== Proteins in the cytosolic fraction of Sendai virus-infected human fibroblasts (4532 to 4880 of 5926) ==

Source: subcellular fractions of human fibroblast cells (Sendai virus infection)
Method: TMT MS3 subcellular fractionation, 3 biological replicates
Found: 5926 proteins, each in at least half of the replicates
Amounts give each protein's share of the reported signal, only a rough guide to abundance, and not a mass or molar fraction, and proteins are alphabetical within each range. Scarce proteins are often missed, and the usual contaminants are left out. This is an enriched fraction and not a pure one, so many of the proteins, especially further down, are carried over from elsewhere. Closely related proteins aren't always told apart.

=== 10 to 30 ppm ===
ABHD11, sn-1-specific diacylglycerol lipase ABHD11 [Q8NFV4]
ABL1, Tyrosine-protein kinase ABL1 [P00519]
ABT1, Activator of basal transcription 1 [Q9ULW3]
ACAD8, Isobutyryl-CoA dehydrogenase, mitochondrial [Q9UKU7]
ACAN, Aggrecan core protein [P16112]
ACD, Adrenocortical dysplasia protein homolog [Q96AP0]
ACOT8, Acyl-coenzyme A thioesterase 8 [O14734]
ADAM12, Disintegrin and metalloproteinase domain-containing protein 12 [O43184]
ADAT3, Probable inactive tRNA-specific adenosine deaminase-like protein 3 [Q96EY9]
AEBP1, Adipocyte enhancer-binding protein 1 [Q8IUX7]
AGA, N(4)-(beta-N-acetylglucosaminyl)-L-asparaginase [P20933]
AK4, Adenylate kinase 4, mitochondrial [P27144]
AKAP1, A-kinase anchor protein 1, mitochondrial [Q92667]
ALG13, UDP-N-acetylglucosamine transferase subunit ALG13 [Q9NP73]
ALG5, Dolichyl-phosphate beta-glucosyltransferase [Q9Y673]
ANGEL2, Protein angel homolog 2 [Q5VTE6]
ANK3, Ankyrin-3 [Q12955]
ARL13B, ADP-ribosylation factor-like protein 13B [Q3SXY8]
ARSA, Arylsulfatase A [P15289]
ATF7, Cyclic AMP-dependent transcription factor ATF-7 [P17544]
ATG9A, Autophagy-related protein 9A [Q7Z3C6]
ATP5IF1, ATPase inhibitor, mitochondrial [Q9UII2]
ATP6AP1, V-type proton ATPase subunit S1 [Q15904]
ATP8B1, Phospholipid-transporting ATPase IC [O43520]
ATP9A, Probable phospholipid-transporting ATPase IIA [O75110]
ATP9B, Probable phospholipid-transporting ATPase IIB [O43861]
ATXN1, Ataxin-1 [P54253]
AUP1, Lipid droplet-regulating VLDL assembly factor AUP1 [Q9Y679]
B3GLCT, Beta-1,3-glucosyltransferase [Q6Y288]
B4GALT1, Beta-1,4-galactosyltransferase 1 [P15291]
BAD, Bcl2-associated agonist of cell death [Q92934]
BAIAP2L1, BAR/IMD domain-containing adapter protein 2-like 1 [Q9UHR4]
BAP1, Ubiquitin carboxyl-terminal hydrolase BAP1 [Q92560]
BBS7, BBSome complex member BBS7 [Q8IWZ6]
BCKDHA, 2-oxoisovalerate dehydrogenase subunit alpha, mitochondrial [P12694]
BCL2L12, Bcl-2-like protein 12 [Q9HB09]
BLTP3A, Bridge-like lipid transfer protein family member 3A [Q6BDS2]
BNIP1, Vesicle transport protein SEC20 [Q12981]
BORCS5, BLOC-1-related complex subunit 5 [Q969J3]
BPHL, Serine hydrolase BPHL [Q86WA6]
BRCA2, Breast cancer type 2 susceptibility protein [P51587]
BRD3, Bromodomain-containing protein 3 [Q15059]
BRPF1, Peregrin [P55201]
BST1, ADP-ribosyl cyclase/cyclic ADP-ribose hydrolase 2 [Q10588]
BTBD1, BTB/POZ domain-containing protein 1 [Q9H0C5]
BTBD10, BTB/POZ domain-containing protein 10 [Q9BSF8]
CARS2, Probable cysteine--tRNA ligase, mitochondrial [Q9HA77]
CCBE1, Collagen and calcium-binding EGF domain-containing protein 1 [Q6UXH8]
CCDC137, Coiled-coil domain-containing protein 137 [Q6PK04]
CCDC15, Coiled-coil domain-containing protein 15 [Q0P6D6]
CCNB2, G2/mitotic-specific cyclin-B2 [O95067]
CDK14, Cyclin-dependent kinase 14 [O94921]
CELF2, CUGBP Elav-like family member 2 [O95319]
CENPK, Centromere protein K [Q9BS16]
CETN3, Centrin-3 [O15182]
CFAP410, Cilia- and flagella-associated protein 410 [O43822]
CFAP97, Cilia- and flagella-associated protein 97 [Q9P2B7]
CHN1, N-chimaerin [P15882]
CLUAP1, Clusterin-associated protein 1 [Q96AJ1]
CMSS1, Protein CMSS1 [Q9BQ75]
CMTR2, Cap-specific mRNA (nucleoside-2'-O-)-methyltransferase 2 [Q8IYT2]
CNOT11, CCR4-NOT transcription complex subunit 11 [Q9UKZ1]
CNOT8, CCR4-NOT transcription complex subunit 8 [Q9UFF9]
CNTROB, Centrobin [Q8N137]
COL5A3, Collagen alpha-3(V) chain [P25940]
COL7A1, Collagen alpha-1(VII) chain [Q02388]
COL8A1, Collagen alpha-1(VIII) chain [P27658]
COX6B1, Cytochrome c oxidase subunit 6B1 [P14854]
CPEB4, Cytoplasmic polyadenylation element-binding protein 4 [Q17RY0]
CPNE7, Copine-7 [Q9UBL6]
CPSF4, Cleavage and polyadenylation specificity factor subunit 4 [O95639]
CRTC3, CREB-regulated transcription coactivator 3 [Q6UUV7]
CSGALNACT2, Chondroitin sulfate N-acetylgalactosaminyltransferase 2 [Q8N6G5]
CSPP1, Centrosome and spindle pole-associated protein 1 [Q1MSJ5]
CSTF2, Cleavage stimulation factor subunit 2 [P33240]
CTBS, Di-N-acetylchitobiase [Q01459]
CUSTOS, Protein CUSTOS [Q96C57]
CWC25, Pre-mRNA-splicing factor CWC25 homolog [Q9NXE8]
CYP2U1, Cytochrome P450 2U1 [Q7Z449]
DCAF15, DDB1- and CUL4-associated factor 15 [Q66K64]
DCHS1, Protocadherin-16 [Q96JQ0]
DCN, Decorin [P07585]
DDRGK1, DDRGK domain-containing protein 1 [Q96HY6]
DDX28, Probable ATP-dependent RNA helicase DDX28 [Q9NUL7]
DESI2, Deubiquitinase DESI2 [Q9BSY9]
DHODH, Dihydroorotate dehydrogenase (quinone), mitochondrial [Q02127]
DNAJA3, DnaJ homolog subfamily A member 3, mitochondrial [Q96EY1]
DNAJB5, DnaJ homolog subfamily B member 5 [O75953]
DUS1L, tRNA-dihydrouridine(16/17) synthase [NAD(P)(+)]-like [Q6P1R4]
ECI1, Enoyl-CoA delta isomerase 1, mitochondrial [P42126]
EFEMP2, EGF-containing fibulin-like extracellular matrix protein 2 [O95967]
ELL2, RNA polymerase II elongation factor ELL2 [O00472]
ELMO1, Engulfment and cell motility protein 1 [Q92556]
EPB41L5, Band 4.1-like protein 5 [Q9HCM4]
ERCC1, DNA excision repair protein ERCC-1 [P07992]
ERICH1, Glutamate-rich protein 1 [Q86X53]
ESPL1, Separin [Q14674]
ETS2, Protein C-ets-2 [P15036]
ETV6, Transcription factor ETV6 [P41212]
EXD2, Exonuclease 3'-5' domain-containing protein 2 [Q9NVH0]
EXOSC4, Exosome complex component RRP41 [Q9NPD3]
EXT2, Exostosin-2 [Q93063]
FADS3, Fatty acid desaturase 3 [Q9Y5Q0]
FAM136A, Protein FAM136A [Q96C01]
FAR1, Fatty acyl-CoA reductase 1 [Q8WVX9]
FARP2, FERM, ARHGEF and pleckstrin domain-containing protein 2 [O94887]
FBXW11, F-box/WD repeat-containing protein 11 [Q9UKB1]
FERMT1, Fermitin family homolog 1 [Q9BQL6]
FERRY3, Ferry endosomal RAB5 effector complex subunit 3 [Q9NQ89]
FHIP1B, FHF complex subunit HOOK-interacting protein 1B [Q8N612]
FIG4, Polyphosphoinositide phosphatase [Q92562]
FLCN, Folliculin [Q8NFG4]
FOSL1, Fos-related antigen 1 [P15407]
FOSL2, Fos-related antigen 2 [P15408]
FUT8, Alpha-(1,6)-fucosyltransferase [Q9BYC5]
FZD6, Frizzled-6 [O60353]
FZR1, Fizzy-related protein homolog [Q9UM11]
GAB2, GRB2-associated-binding protein 2 [Q9UQC2]
GADD45GIP1, Large ribosomal subunit protein mL64 [Q8TAE8]
GAS2L3, GAS2-like protein 3 [Q86XJ1]
GEMIN2, Gem-associated protein 2 [O14893]
GMEB1, Glucocorticoid modulatory element-binding protein 1 [Q9Y692]
GORAB, RAB6-interacting golgin [Q5T7V8]
GORASP1, Golgi reassembly-stacking protein 1 [Q9BQQ3]
GPX7, Glutathione peroxidase 7 [Q96SL4]
GRAMD1C, Protein Aster-C [Q8IYS0]
GTF2A1, Transcription initiation factor IIA subunit 1 [P52655]
GTF2A2, Transcription initiation factor IIA subunit 2 [P52657]
GUSB, Beta-glucuronidase [P08236]
HACD3, Very-long-chain (3R)-3-hydroxyacyl-CoA dehydratase 3 [Q9P035]
HAX1, HCLS1-associated protein X-1 [O00165]
HECTD4, Probable E3 ubiquitin-protein ligase HECTD4 [Q9Y4D8]
HLA-E, HLA class I histocompatibility antigen, alpha chain E [P13747]
HSCB, Iron-sulfur cluster co-chaperone protein HscB [Q8IWL3]
HSDL1, Inactive hydroxysteroid dehydrogenase-like protein 1 [Q3SXM5]
ID3, DNA-binding protein inhibitor ID-3 [Q02535]
IDUA, Alpha-L-iduronidase [P35475]
IFT20, Intraflagellar transport protein 20 homolog [Q8IY31]
IFT88, Intraflagellar transport protein 88 homolog [Q13099]
IGFBP4, Insulin-like growth factor-binding protein 4 [P22692]
IGFBP6, Insulin-like growth factor-binding protein 6 [P24592]
IL6, Interleukin-6 [P05231]
IMP4, U3 small nucleolar ribonucleoprotein protein IMP4 [Q96G21]
INPP5A, Inositol polyphosphate-5-phosphatase A [Q14642]
INTS12, Integrator complex subunit 12 [Q96CB8]
INTS14, Integrator complex subunit 14 [Q96SY0]
ITPR1, Inositol 1,4,5-trisphosphate-gated calcium channel ITPR1 [Q14643]
KCTD3, BTB/POZ domain-containing protein KCTD3 [Q9Y597]
KGD4, Alpha-ketoglutarate dehydrogenase component 4 [P82909]
KIAA0319L, Dyslexia-associated protein KIAA0319-like protein [Q8IZA0]
KIF18B, Kinesin-like protein KIF18B [Q86Y91]
KIF3C, Kinesin-like protein KIF3C [O14782]
KIN, DNA/RNA-binding protein KIN17 [O60870]
KLHDC2, Kelch domain-containing protein 2 [Q9Y2U9]
KLHL7, Kelch-like protein 7 [Q8IXQ5]
KXD1, KxDL motif-containing protein 1 [Q9BQD3]
L3MBTL3, Lethal(3)malignant brain tumor-like protein 3 [Q96JM7]
LAMP2, Lysosome-associated membrane glycoprotein 2 [P13473]
LATS2, Serine/threonine-protein kinase LATS2 [Q9NRM7]
LDLRAP1, Low density lipoprotein receptor adapter protein 1 [Q5SW96]
LETM2, LETM1 domain-containing protein LETM2, mitochondrial [Q2VYF4]
LGALS8, Galectin-8 [O00214]
LIN7C, Protein lin-7 homolog C [Q9NUP9]
LMAN2L, VIP36-like protein [Q9H0V9]
LRRC14, Leucine-rich repeat-containing protein 14 [Q15048]
LRRC57, Leucine-rich repeat-containing protein 57 [Q8N9N7]
LRRC8E, Volume-regulated anion channel subunit LRRC8E [Q6NSJ5]
MAB21L1, Putative nucleotidyltransferase MAB21L1 [Q13394]
MAB21L2, Protein mab-21-like 2 [Q9Y586]
MECR, Enoyl-[acyl-carrier-protein] reductase, mitochondrial [Q9BV79]
MED20, Mediator of RNA polymerase II transcription subunit 20 [Q9H944]
MED6, Mediator of RNA polymerase II transcription subunit 6 [O75586]
MELK, Maternal embryonic leucine zipper kinase [Q14680]
MGRN1, E3 ubiquitin-protein ligase MGRN1 [O60291]
MIX23, Protein MIX23 [Q4VC31]
MMAB, Corrinoid adenosyltransferase MMAB [Q96EY8]
MNAT1, CDK-activating kinase assembly factor MAT1 [P51948]
MPG, DNA-3-methyladenine glycosylase [P29372]
MRPL13, Large ribosomal subunit protein uL13m [Q9BYD1]
MRPL19, Large ribosomal subunit protein bL19m [P49406]
MRPL2, Large ribosomal subunit protein uL2m [Q5T653]
MRPS16, Small ribosomal subunit protein bS16m [Q9Y3D3]
MRPS25, Small ribosomal subunit protein mS25 [P82663]
MRPS26, Small ribosomal subunit protein mS26 [Q9BYN8]
MRPS28, Small ribosomal subunit protein bS1m [Q9Y2Q9]
MRPS30, Large ribosomal subunit protein mL65 [Q9NP92]
MRRF, Ribosome-recycling factor, mitochondrial [Q96E11]
MTA3, Metastasis-associated protein MTA3 [Q9BTC8]
MTCH1, Mitochondrial carrier homolog 1 [Q9NZJ7]
MTFR1L, Mitochondrial fission regulator 1-like [Q9H019]
MTIF2, Translation initiation factor IF-2, mitochondrial [P46199]
MTX1, Metaxin-1 [Q13505]
NAA38, N-alpha-acetyltransferase 38, NatC auxiliary subunit [Q9BRA0]
NAGLU, Alpha-N-acetylglucosaminidase [P54802]
NDST1, Bifunctional heparan sulfate N-deacetylase/N-sulfotransferase 1 [P52848]
NDUFB7, NADH dehydrogenase [ubiquinone] 1 beta subcomplex subunit 7 [P17568]
NEU1, Sialidase-1 [Q99519]
NFATC1, Nuclear factor of activated T-cells, cytoplasmic 1 [O95644]
NFIX, Nuclear factor 1 X-type [Q14938]
NIPSNAP2, Protein NipSnap homolog 2 [O75323]
NLRX1, NLR family member X1 [Q86UT6]
NME3, Nucleoside diphosphate kinase 3 [Q13232]
NOTCH1, Neurogenic locus notch homolog protein 1 [P46531]
NPAT, Protein NPAT [Q14207]
NR2C2, Nuclear receptor subfamily 2 group C member 2 [P49116]
NRGN, Neurogranin [Q92686]
NSMCE2, E3 SUMO-protein ligase NSE2 [Q96MF7]
NSMCE3, Non-structural maintenance of chromosomes element 3 homolog [Q96MG7]
NT5DC2, 5'-nucleotidase domain-containing protein 2 [Q9H857]
NUDT11, Diphosphoinositol polyphosphate phosphohydrolase 3-beta [Q96G61]
NUDT16, U8 snoRNA-decapping enzyme [Q96DE0]
OAS2, 2'-5'-oligoadenylate synthase 2 [P29728]
OLFML3, Olfactomedin-like protein 3 [Q9NRN5]
ORC5, Origin recognition complex subunit 5 [O43913]
OSMR, Oncostatin-M-specific receptor subunit beta [Q99650]
OXNAD1, Oxidoreductase NAD-binding domain-containing protein 1 [Q96HP4]
P4HTM, Transmembrane prolyl 4-hydroxylase [Q9NXG6]
PCCA, Propionyl-CoA carboxylase alpha chain, mitochondrial [P05165]
PCDHGB4, Protocadherin gamma-B4 [Q9UN71]
PCDHGC3, Protocadherin gamma-C3 [Q9UN70]
PGAM5, Serine/threonine-protein phosphatase PGAM5, mitochondrial [Q96HS1]
PHC2, Polyhomeotic-like protein 2 [Q8IXK0]
PHF10, PHD finger protein 10 [Q8WUB8]
PHLDA1, Pleckstrin homology-like domain family A member 1 [Q8WV24]
PHYH, Phytanoyl-CoA dioxygenase, peroxisomal [O14832]
PIMREG, Protein PIMREG [Q9BSJ6]
PKMYT1, Membrane-associated tyrosine- and threonine-specific cdc2-inhibitory kinase [Q99640]
PLEKHG3, Pleckstrin homology domain-containing family G member 3 [A1L390]
PMS1, PMS1 protein homolog 1 [P54277]
PMS2, Mismatch repair endonuclease PMS2 [P54278]
POLDIP2, Polymerase delta-interacting protein 2 [Q9Y2S7]
POLE2, DNA polymerase epsilon subunit 2 [P56282]
POLI, DNA polymerase iota [Q9UNA4]
POLK, DNA polymerase kappa [Q9UBT6]
POLR1F, DNA-directed RNA polymerase I subunit RPA43 [Q3B726]
POLR3D, DNA-directed RNA polymerase III subunit RPC4 [P05423]
POT1, Protection of telomeres protein 1 [Q9NUX5]
PPHLN1, Periphilin-1 [Q8NEY8]
PRAF2, PRA1 family protein 2 [O60831]
PRAG1, Inactive tyrosine-protein kinase PRAG1 [Q86YV5]
PREB, Guanine nucleotide-exchange factor SEC12 [Q9HCU5]
PRRX1, Paired mesoderm homeobox protein 1 [P54821]
PSRC1, Proline/serine-rich coiled-coil protein 1 [Q6PGN9]
PTGR3, Prostaglandin reductase 3 [Q8N4Q0]
PVR, Poliovirus receptor [P15151]
PYGO2, Pygopus homolog 2 [Q9BRQ0]
QSOX1, Sulfhydryl oxidase 1 [O00391]
RABL2A, Rab-like protein 2A [Q9UBK7]
RAD17, Cell cycle checkpoint protein RAD17 [O75943]
RAD54B, DNA repair and recombination protein RAD54B [Q9Y620]
RBMXL1, RNA binding motif protein, X-linked-like-1 [Q96E39]
RBX1, E3 ubiquitin-protein ligase RBX1 [P62877]
RC3H2, Roquin-2 [Q9HBD1]
RDH14, Retinol dehydrogenase 14 [Q9HBH5]
RECQL4, ATP-dependent DNA helicase Q4 [O94761]
RETSAT, All-trans-retinol 13,14-reductase [Q6NUM9]
RING1, E3 ubiquitin-protein ligase RING1 [Q06587]
RIOX2, Ribosomal oxygenase 2 [Q8IUF8]
RIPOR2, Rho family-interacting cell polarization regulator 2 [Q9Y4F9]
RLF, Zinc finger protein Rlf [Q13129]
RNASET2, Ribonuclease T2 [O00584]
RNPS1, RNA-binding protein with serine-rich domain 1 [Q15287]
RPF2, Ribosome production factor 2 homolog [Q9H7B2]
RRP36, Ribosomal RNA processing protein 36 homolog [Q96EU6]
RTN4IP1, NAD(P)H oxidoreductase RTN4IP1, mitochondrial [Q8WWV3]
RUSF1, RUS family member 1 [Q96GQ5]
RWDD2B, RWD domain-containing protein 2B [P57060]
RXRB, Retinoic acid receptor RXR-beta [P28702]
SCAF1, Splicing factor, arginine/serine-rich 19 [Q9H7N4]
SCAMP4, Secretory carrier-associated membrane protein 4 [Q969E2]
SCO2, Protein SCO2 homolog, mitochondrial [O43819]
SCYL3, Protein-associating with the carboxyl-terminal domain of ezrin [Q8IZE3]
SECISBP2, Selenocysteine insertion sequence-binding protein 2 [Q96T21]
SEPSECS, O-phosphoseryl-tRNA(Sec) selenium transferase [Q9HD40]
SEPTIN4, Septin-4 [O43236]
SEPTIN5, Septin-5 [Q99719]
SFSWAP, Splicing factor, suppressor of white-apricot homolog [Q12872]
SIAE, Sialate O-acetylesterase [Q9HAT2]
SIN3B, Paired amphipathic helix protein Sin3b [O75182]
SIRT5, NAD-dependent protein deacylase sirtuin-5, mitochondrial [Q9NXA8]
SLC25A20, Mitochondrial carnitine/acylcarnitine carrier protein [O43772]
SLC30A9, Proton-coupled zinc antiporter SLC30A9, mitochondrial [Q6PML9]
SLC8A1, Sodium/calcium exchanger 1 [P32418]
SLFN14, Protein SLFN14 [P0C7P3]
SMC5, Structural maintenance of chromosomes protein 5 [Q8IY18]
SMURF1, E3 ubiquitin-protein ligase SMURF1 [Q9HCE7]
SNCA, Alpha-synuclein [P37840]
SNRPG, Small nuclear ribonucleoprotein G [P62308]
SNTA1, Alpha-1-syntrophin [Q13424]
SNX19, Sorting nexin-19 [Q92543]
SPAG1, Sperm-associated antigen 1 [Q07617]
SPG11, Spatacsin [Q96JI7]
SPINDOC, Spindlin interactor and repressor of chromatin-binding protein [Q9BUA3]
SPTY2D1, Protein SPT2 homolog [Q68D10]
STX10, Syntaxin-10 [O60499]
SULF1, Extracellular sulfatase Sulf-1 [Q8IWU6]
SUV39H1, Histone-lysine N-methyltransferase SUV39H1 [O43463]
SYF2, Pre-mRNA-splicing factor SYF2 [O95926]
SYTL4, Synaptotagmin-like protein 4 [Q96C24]
TACO1, Translational activator of cytochrome c oxidase 1 [Q9BSH4]
TAF4, Transcription initiation factor TFIID subunit 4 [O00268]
TAF5L, TAF5-like RNA polymerase II p300/CBP-associated factor-associated factor 65 kDa subunit 5L [O75529]
TANC2, Protein TANC2 [Q9HCD6]
TAPT1, Transmembrane anterior posterior transformation protein 1 homolog [Q6NXT6]
TARBP2, RISC-loading complex subunit TARBP2 [Q15633]
TASOR2, Protein TASOR 2 [Q5VWN6]
TBC1D10A, TBC1 domain family member 10A [Q9BXI6]
TBX3, T-box transcription factor TBX3 [O15119]
TCF4, Transcription factor 4 [P15884]
TECPR1, Tectonin beta-propeller repeat-containing protein 1 [Q7Z6L1]
TENM3, Teneurin-3 [Q9P273]
TENT4B, Terminal nucleotidyltransferase 4B [Q8NDF8]
TEX264, Testis-expressed protein 264 [Q9Y6I9]
TGFB2, Transforming growth factor beta-2 proprotein [P61812]
TIMM10, Mitochondrial import inner membrane translocase subunit Tim10 [P62072]
TIMM13, Mitochondrial import inner membrane translocase subunit Tim13 [Q9Y5L4]
TIMM17A, Mitochondrial import inner membrane translocase subunit Tim17-A [Q99595]
TIMP1, Metalloproteinase inhibitor 1 [P01033]
TMA16, Translation machinery-associated protein 16 [Q96EY4]
TMA7, Translation machinery-associated protein 7 [Q9Y2S6]
TMEM131, Transmembrane protein 131 [Q92545]
TMEM63B, Mechanosensitive cation channel TMEM63B [Q5T3F8]
TNFRSF10A, Tumor necrosis factor receptor superfamily member 10A [O00220]
TONSL, Tonsoku-like protein [Q96HA7]
TOR1B, Torsin-1B [O14657]
TPBG, Trophoblast glycoprotein [Q13641]
TRAPPC1, Trafficking protein particle complex subunit 1 [Q9Y5R8]
TRPC4, Short transient receptor potential channel 4 [Q9UBN4]
TRPM7, Transient receptor potential cation channel subfamily M member 7 [Q96QT4]
TSPYL4, Testis-specific Y-encoded-like protein 4 [Q9UJ04]
TTC21B, Tetratricopeptide repeat protein 21B [Q7Z4L5]
TTC39B, Tetratricopeptide repeat protein 39B [Q5VTQ0]
TULP3, Tubby-related protein 3 [O75386]
TYK2, Non-receptor tyrosine-protein kinase TYK2 [P29597]
UBTD2, Ubiquitin domain-containing protein 2 [Q8WUN7]
USP36, Ubiquitin carboxyl-terminal hydrolase 36 [Q9P275]
VTI1B, Vesicle transport through interaction with t-SNAREs homolog 1B [Q9UEU0]
WDR24, GATOR2 complex protein WDR24 [Q96S15]
WDR45B, WD repeat domain phosphoinositide-interacting protein 3 [Q5MNZ6]
WDR76, WD repeat-containing protein 76 [Q9H967]
WDR83, WD repeat domain-containing protein 83 [Q9BRX9]
WIPF1, WAS/WASL-interacting protein family member 1 [O43516]
YEATS2, YEATS domain-containing protein 2 [Q9ULM3]
ZCCHC24, Zinc finger CCHC domain-containing protein 24 [Q8N2G6]
ZFC3H1, Zinc finger C3H1 domain-containing protein [O60293]
ZFP36, mRNA decay activator protein ZFP36 [P26651]
ZFYVE26, Zinc finger FYVE domain-containing protein 26 [Q68DK2]
ZNF668, Zinc finger protein 668 [Q96K58]
ZNHIT6, Box C/D snoRNA protein 1 [Q9NWK9]